# PTPN2 (Tyrosine-protein phosphatase non-receptor type 2), Homo sapiens [P17706] (entries 1 to 252 of 505)

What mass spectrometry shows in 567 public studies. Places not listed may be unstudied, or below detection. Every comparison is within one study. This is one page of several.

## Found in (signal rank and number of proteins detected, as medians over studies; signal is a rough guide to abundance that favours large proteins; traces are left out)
- T-ALL cells; no. 1100 of 7500 (1 study)
- VL-17A cells; no. 1200 of 6100 (1 study)
- naive pluripotent stem cells; no. 1100 of 4300 (1 study)
- NCI-H660 cells; no. 1700 of 9500 (1 study)
- soleus muscle; no. 1400 of 5800 (1 study)
- MDA-MB-468 cells; no. 1400 of 6200 (4 studies, 1300 to 1600)
- trophectoderm-like cells; no. 1900 of 8600 (1 study)
- OCI-Ly1 cells; no. 1800 of 7900 (1 study)
- OVCAR-3 cells; no. 1900 of 8700 (2 studies, 1600 to 2200)
- MUTZ-3 cells; no. 1300 of 4200 (1 study)
- EGI-1 cells; no. 1600 of 5800 (1 study)
- SU.86.86 cells; no. 1900 of 7900 (1 study)
- LS180 cells; no. 2300 of 11000 (1 study)
- pleura; no. 1700 of 5500 (1 study)
- lymphoma cell lines; no. 2200 of 9100 (1 study)
- SW620 cells; no. 1900 of 6800 (3 studies, 1500 to 2700)
- Jurkat cells; no. 2000 of 6500 (14 studies, middle half 1700 to 2300)
- KBM-7 cells; no. 2100 of 7500 (1 study)
- KYSE-270 cells; no. 2200 of 8300 (1 study)
- Purkinje cells; no. 1400 of 3400 (1 study)
- U1 cells (Homo sapiens with Human immunodeficiency virus 1); no. 2000 of 6400 (1 study)
- OV231 cells; no. 2100 of 7200 (1 study)
- HCCLM3 cells; no. 1900 of 5800 (1 study)
- Huh7 cells (Homo sapiens with SARS coronavirus); no. 2100 of 6500 (1 study)
- CuFi-5 cells; no. 1600 of 3700 (1 study)
- SW480 cells; no. 2300 of 7400 (6 studies, 1300 to 3100)
- N/TERT-1 keratinocytes; no. 2200 of 6900 (1 study)
- SEM cells; no. 2400 of 8100 (1 study)
- U937 cells; no. 2100 of 6100 (4 studies, 1700 to 2500)
- AC16 cells; no. 2200 of 6500 (2 studies, 1500 to 2800)
- A431 cells; no. 2400 of 8000 (2 studies)
- Ishikawa cells; no. 2200 of 6800 (1 study)
- cervical squamous cell carcinoma cells; no. 2200 of 6300 (1 study)
- A549 cells (Homo sapiens with Simian adenovirus Y25 with Severe acute respiratory syndrome coronavirus 2); no. 2200 of 6400 (1 study)
- KM12L4a cells; no. 2100 of 5600 (1 study)
- proximal tubular epithelial cells; no. 2200 of 6400 (1 study)
- A673 cells; no. 2200 of 6300 (1 study)
- U2OS cells; no. 2100 of 5400 (15 studies, middle half 1800 to 3100)
- OV81.2 cells; no. 2400 of 7200 (1 study)
- colon cancer cells; no. 2300 of 6100 (1 study)
- tumor pericytes; no. 2200 of 5600 (1 study)
- A549 cells (Homo sapiens with Influenza A virus); no. 2700 of 8800 (2 studies, 2400 to 3100)
- LNCaP AI cells; no. 2400 of 6700 (1 study)
- HMy2.C1R cells; no. 2600 of 7700 (1 study)
- NIH:OVCAR-3 cells; no. 2100 of 4900 (1 study)
- LPS141 cells; no. 2700 of 8200 (1 study)
- giant cell tumor of bone cells; no. 2500 of 7000 (1 study)
- CCRF-CEM cells; no. 1800 of 3600 (1 study)
- chronic lymphocytic leukemia cells; no. 1800 of 3800 (3 studies, 1700 to 2200)
- embryonic stem cells; no. 2600 of 7200 (5 studies, 1600 to 3600)
- UT-7 cells; no. 2300 of 5900 (1 study)
- SNU-C5 cells (Homo sapiens with Escherichia coli); no. 2900 of 9100 (1 study)
- Huh7 cells (Homo sapiens with MERS coronavirus); no. 2500 of 6900 (1 study)
- 1321N1 cells; no. 3200 of 11000 (1 study)
- induced pluripotent stem cells; no. 2600 of 7500 (14 studies, middle half 2000 to 3000)
- A549-hACE2 cells (Homo sapiens with Severe acute respiratory syndrome coronavirus 2); no. 2500 of 6700 (1 study)
- A549-hACE2 cells; no. 2500 of 6700 (1 study)
- LUHMES cells; no. 2100 of 4700 (2 studies, 2000 to 2200)
- HaCaT cells (Homo sapiens with Human alphaherpesvirus 1); no. 2400 of 5800 (1 study)
- H1299 cells; no. 2700 of 7500 (2 studies, 2600 to 2700)
- BLM cells; no. 2700 of 7700 (1 study)
- HEL92.1.7 cells; no. 2400 of 5800 (1 study)
- cardiac organoids; no. 2500 of 6600 (1 study)
- JeKo-1 cells; no. 2400 of 5500 (1 study)
- Merkel cell carcinoma xenograft tumor (Homo sapiens with Mus musculus); no. 3300 of 11000 (1 study)
- GSC456 glioblastoma stem cells; no. 2700 of 7000 (1 study)
- HL-60 cells; no. 2400 of 5700 (3 studies, 2400 to 3200)
- ARPE-19 cells; no. 2900 of 8300 (1 study)
- H460 cells; no. 2600 of 6500 (1 study)
- HT-1080 cells; no. 2900 of 8200 (3 studies, 2800 to 3500)
- BT-474 cells; no. 2400 of 5800 (4 studies, 2000 to 4000)
- MDA-MB-231 cells; no. 2400 of 5700 (19 studies, middle half 1900 to 3000)
- LM2 cells; no. 2800 of 7400 (1 study)
- breast tumor; no. 2400 of 5400 (2 studies, 2000 to 2700)
- SUM159PT cells; no. 2500 of 6000 (4 studies, 1800 to 4200)
- thymus; no. 1800 of 3100 (1 study)
- K029A cells; no. 2600 of 6600 (1 study)
- MDA-MB-231-LM2 cells; no. 2400 of 5600 (1 study)
- HAP1 cells; no. 2800 of 7100 (9 studies, middle half 2000 to 3600)
- monocyte-derived macrophages; no. 2500 of 5700 (5 studies, 2200 to 4000)
- MM.1S cells; no. 2600 of 6400 (6 studies, 2200 to 3300)
- OE19 cells; no. 1900 of 3200 (1 study)
- lentoid bodies; no. 3100 of 8700 (1 study)
- astrocytes; no. 2300 of 4800 (2 studies, 1500 to 3100)
- K562 cells; no. 2800 of 7000 (16 studies, middle half 2500 to 3300)
- urothelial tumoroids; no. 2000 of 3800 (1 study)
- glioblastoma cells; no. 3100 of 8700 (2 studies, 1900 to 4300)
- EBC-1 cells; no. 2800 of 7100 (1 study)
- CHME3 cells; no. 2000 of 3800 (1 study)
- LP-1 cells; no. 3000 of 8100 (1 study)
- CaOV3 cells; no. 2400 of 5000 (1 study)
- bone marrow plasma cells; no. 2200 of 4400 (2 studies, 1900 to 2500)
- MCF-7 cells; no. 2800 of 7200 (15 studies, middle half 2500 to 3100)
- U-87 MG cells; no. 3000 of 7900 (2 studies, 2400 to 3600)
- Caco-2 cells; no. 2500 of 5700 (4 studies, 1800 to 4700)
- HCT-15 cells; no. 2500 of 5400 (1 study)
- keratinocytes; no. 2100 of 3900 (2 studies, 1800 to 2400)
- A1847 cells; no. 2200 of 4400 (1 study)
- AC16 cells (Homo sapiens with Severe acute respiratory syndrome coronavirus 2); no. 2200 of 4400 (1 study)
- neural progenitor cells; no. 2900 of 7500 (2 studies, 2400 to 3400)
- lung; no. 3300 of 9800 (2 studies, 3300 to 3400)
- MM6 cells; no. 2600 of 5900 (1 study)
- Calu-3 cells (Homo sapiens with Severe acute respiratory syndrome coronavirus 2); no. 2900 of 7400 (3 studies, 2800 to 4500)
- CD4+ T cells; no. 3000 of 7700 (2 studies, 2100 to 3900)
- P12-ICHIKAWA cells; no. 2000 of 3300 (1 study)
- GAMG cells; no. 2900 of 7000 (2 studies, 2200 to 3500)
- SNU-C5 cells; no. 3100 of 8000 (1 study)
- MFM223 and MDA-MB-231 cells; no. 2900 of 6900 (1 study)
- TIG-3 cells; no. 2800 of 6700 (1 study)
- SET-2 cells; no. 2700 of 5900 (1 study)
- HT-29 cells; no. 3200 of 8300 (4 studies, 2100 to 3800)
- Hs 578T cells; no. 2600 of 5600 (2 studies, 2500 to 2700)
- pluripotent stem cells; no. 2600 of 5600 (1 study)
- leukemic stem/progenitor cells; no. 3100 of 7800 (1 study)
- PEER cells; no. 2100 of 3400 (1 study)
- SD-1 cells; no. 2700 of 5700 (1 study)
- ES-2 cells; no. 2500 of 4800 (1 study)
- RKO cells; no. 3000 of 7000 (5 studies, 1400 to 3800)
- mature monocyte-derived dendritic cells (Homo sapiens with human herpesvirus 1); no. 2200 of 3800 (1 study)
- DLD-1 cells; no. 2700 of 5600 (6 studies, 1600 to 3300)
- NCI-H1568 cells; no. 3000 of 7200 (1 study)
- PLB-985 cells; no. 2700 of 5900 (1 study)
- UM-UC-3 cells; no. 2600 of 5200 (1 study)
- iPSC-derived cardioids; no. 2400 of 4600 (1 study)
- T cells; no. 2300 of 4200 (6 studies, 1300 to 3000)
- MO3.13 cells; no. 2000 of 3200 (1 study)
- EOL-1 cells; no. 2700 of 5900 (1 study)
- fibroblasts; no. 3100 of 7300 (3 studies, 2000 to 3900)
- pancreatic cancer cells; no. 3000 of 7000 (2 studies, 2200 to 3900)
- NB4 cells; no. 2800 of 6000 (1 study)
- induced neurons; no. 3100 of 7600 (3 studies, 2100 to 4000)
- HCT116 cells; no. 2900 of 6500 (20 studies, middle half 2500 to 3300)
- SKOV3-IP1 cells; no. 2900 of 6300 (1 study)
- HPB-ALL cells; no. 2100 of 3200 (1 study)
- BT-549 cells; no. 3000 of 7000 (3 studies, 2700 to 3300)
- SKM-1 cells; no. 2800 of 6000 (1 study)
- HLE-B3 cells; no. 2500 of 4600 (1 study)
- HBEC3-KT cells; no. 2500 of 4600 (1 study)
- Mono-Mac-6 cells; no. 2800 of 6000 (1 study)
- TEX cells; no. 3000 of 6800 (1 study)
- monocyte-derived mature dendritic cells (Homo sapiens with Human alphaherpesvirus 1); no. 2300 of 3900 (1 study)
- Patu-T cells; no. 1900 of 2800 (1 study)
- MOLT-4 cells; no. 2700 of 5600 (2 studies, 2200 to 3300)
- ML-2 cells; no. 2800 of 5800 (1 study)
- RPMI-8226 cells; no. 2900 of 6200 (2 studies, 2800 to 3000)
- astrocytes (Homo sapiens with Human immunodeficiency virus 1 with Severe acute respiratory syndrome coronavirus 2); no. 2800 of 5600 (1 study)
- A549-ACE2 cells (Homo sapiens with Severe acute respiratory syndrome coronavirus 2); no. 2900 of 6000 (2 studies, 2100 to 3600)
- ovarian clear cell carcinoma cells; no. 2900 of 6100 (1 study)
- PSN1 cells; no. 3500 of 8900 (1 study)
- HFFF2 cells (Homo sapiens with Human betaherpesvirus 5); no. 3100 of 6800 (1 study)
- fibroblasts (Homo sapiens with Human betaherpesvirus 5); no. 3100 of 6900 (1 study)
- RS4;11 cells; no. 2900 of 5800 (1 study)
- SCC-25 cells; no. 2100 of 3300 (1 study)
- iPSC-derived cardiomyocytes; no. 3900 of 11000 (1 study)
- Ewing sarcoma cells; no. 3200 of 7300 (1 study)
- LX-2 cells; no. 3200 of 7300 (2 studies, 2800 to 3600)
- Panc 10.05 cells; no. 2800 of 5500 (1 study)
- Huh7 cells; no. 3300 of 7400 (9 studies, middle half 2700 to 3400)
- OCI-AML3 cells; no. 3000 of 6000 (1 study)
- cancer cell lines; no. 3200 of 7300 (1 study)
- 22Rv1 cells; no. 3100 of 6700 (3 studies, 1800 to 3400)
- stem cell-derived cerebral organoids; no. 2800 of 5600 (1 study)
- LS174T cells; no. 3000 of 6000 (1 study)
- SIG-M5 cells; no. 2900 of 5800 (1 study)
- SK-BR-3 cells; no. 2900 of 5600 (1 study)
- A2780 cells; no. 3300 of 7300 (3 studies, 3100 to 3300)
- MV4-11 cells; no. 3200 of 7000 (4 studies, 2100 to 3700)
- SK-MEL-2 cells; no. 3500 of 8000 (1 study)
- iPSC-derived microglia; no. 3100 of 6500 (3 studies, 310 to 4000)
- MIA PaCa-2 cells; no. 3100 of 6500 (6 studies, 1300 to 3800)
- A549-ACE2 cells; no. 3000 of 6000 (2 studies, 2300 to 3700)
- peripheral blood mononuclear cells; no. 3000 of 6100 (4 studies, 2700 to 4500)
- SCaBER cells; no. 2800 of 5400 (1 study)
- tumor-associated macrophages; no. 2600 of 4700 (2 studies, 1300 to 4000)
- mobilized peripheral blood CD34+ cells; no. 3500 of 8300 (1 study)
- LM3 cells; no. 2800 of 5300 (1 study)
- embryoid bodies; no. 3300 of 7200 (1 study)
- HFFF2 cells; no. 3200 of 6700 (1 study)
- 143B cells; no. 2600 of 4500 (1 study)
- neural stem cells; no. 3600 of 8400 (2 studies, 3100 to 4000)
- Caco-2 cells (Homo sapiens with Severe acute respiratory syndrome coronavirus 2); no. 2800 of 5100 (4 studies, 2200 to 4600)
- astrocytes (Homo sapiens with Severe acute respiratory syndrome coronavirus 2); no. 2900 of 5600 (1 study)
- A549 cells; no. 3300 of 7400 (16 studies, middle half 3000 to 3900)
- DAOY cells; no. 3000 of 5900 (2 studies, 2800 to 3200)
- AML cells; no. 2900 of 5700 (2 studies, 2700 to 3200)
- renal proximal tubular epithelial cells (Homo sapiens with BK polyomavirus); no. 3400 of 7500 (1 study)
- KM12SM cells; no. 3200 of 6700 (1 study)
- MD55A3 cells; no. 3400 of 7700 (1 study)
- PL-21 cells; no. 3000 of 5700 (1 study)
- MEG-01 cells; no. 3400 of 7300 (2 studies, 2700 to 4000)
- HEK293 cells; no. 3300 of 7200 (23 studies, middle half 2900 to 4100)
- LNCaP cells; no. 3200 of 6600 (3 studies, 2800 to 3600)
- PC-3 cells; no. 3300 of 6900 (7 studies, 1700 to 4000)
- RH36 cells; no. 2600 of 4300 (1 study)
- MOLM-13 cells; no. 3000 of 5800 (3 studies, 1500 to 4200)
- urothelial cells; no. 3400 of 7500 (1 study)
- renal proximal tubular epithelial cells; no. 3400 of 7500 (1 study)
- T47D cells; no. 3000 of 5600 (3 studies, 2900 to 3100)
- iPSC-derived neural cells; no. 3600 of 8300 (1 study)
- monocyte-derived mature dendritic cells; no. 2500 of 3900 (1 study)
- OVCAR-8 cells; no. 3200 of 6300 (2 studies, 2800 to 3600)
- NCI-H1975 cells; no. 3600 of 7900 (1 study)
- CD34+ hematopoietic stem/progenitor cells; no. 3300 of 7000 (1 study)
- Ramos cells; no. 3000 of 5500 (4 studies, 2600 to 3200)
- DU145 cells; no. 3200 of 6200 (2 studies, 3000 to 3300)
- BT-20 cells; no. 3600 of 8100 (1 study)
- iPSC-derived cardiomyocyte differentiation culture; no. 2600 of 4400 (1 study)
- KG-1 cells; no. 3100 of 6000 (1 study)
- monocyte-derived mature dendritic cells (Homo sapiens with Human alphaherpesvirus 2); no. 2500 of 3900 (1 study)
- ME-1 cells; no. 3100 of 5800 (1 study)
- mature monocyte-derived dendritic cells; no. 2500 of 3800 (1 study)
- midbrain organoids; no. 3200 of 6300 (1 study)
- HaCaT cells; no. 3700 of 8400 (3 studies, 2300 to 4600)
- WaGa cells (Homo sapiens with Merkel cell polyomavirus); no. 2600 of 4200 (1 study)
- luminal progenitor cells; no. 3100 of 5800 (1 study)
- memory T cells; no. 3000 of 5500 (1 study)
- A375R cells; no. 3100 of 5600 (1 study)
- OPM-2 cells; no. 3700 of 8100 (1 study)
- NALM-6 cells; no. 3700 of 8100 (1 study)
- TT cells; no. 3700 of 8100 (1 study)
- mesenchymal stem cells; no. 3500 of 7200 (2 studies, 2200 to 4700)
- Flp-In T-REx 293 cells; no. 3700 of 8300 (1 study)
- Burkitt lymphoma tumor; no. 2900 of 4900 (1 study)
- iPS cells; no. 3500 of 7100 (2 studies, 2500 to 4400)
- cultured breast cell line; no. 3400 of 6900 (1 study)
- urothelial cells (Homo sapiens with BK polyomavirus); no. 3600 of 7500 (1 study)
- MCF10A cells; no. 3500 of 7200 (5 studies, 2000 to 3900)
- PEO1 cells; no. 3300 of 6300 (1 study)
- kidney tubular epithelial cells; no. 4000 of 9200 (1 study)
- NT2-D1 cells; no. 2900 of 4800 (1 study)
- OCI-AML5 cells; no. 3200 of 5900 (1 study)
- NCI-H2030 cells; no. 3300 of 6500 (2 studies, 3200 to 3500)
- skin fibroblasts; no. 3400 of 6800 (2 studies, 2100 to 4700)
- JJN-3 cells; no. 3800 of 8400 (1 study)
- CD4+ CAR-T cells; no. 3000 of 5100 (1 study)
- MAST109 cells; no. 3900 of 8700 (1 study)
- SW480 and SW620 cells; no. 2500 of 3700 (1 study)
- RD cells; no. 3700 of 7700 (2 studies, 3000 to 4300)
- THP-1 macrophages; no. 3100 of 5500 (4 studies, 2200 to 4900)
- OCI-AML2 cells; no. 3300 of 6100 (1 study)
- iPSC-derived dopaminergic neurons; no. 3900 of 8800 (1 study)
- SK-N-SH cells (Homo sapiens with Severe acute respiratory syndrome coronavirus 2); no. 2900 of 4600 (1 study)
- CD8+ CAR-T cells; no. 3400 of 6400 (1 study)
- induced hepatocytes; no. 3200 of 5900 (1 study)
- H4 cells; no. 3000 of 5100 (1 study)
- HD-MB03 cells; no. 2800 of 4300 (2 studies, 2400 to 3200)
- intermediate monocytes; no. 2700 of 4100 (1 study)
- bronchoalveolar lavage fluid; no. 2900 of 4600 (1 study)
- JHOC-5 cells; no. 3500 of 6900 (2 studies, 3100 to 3900)
- gastric cancer cell lines; no. 3700 of 7500 (1 study)
- Calu-3 cells; no. 3700 of 7400 (2 studies, 3000 to 4400)
- kidney; no. 3400 of 6400 (1 study)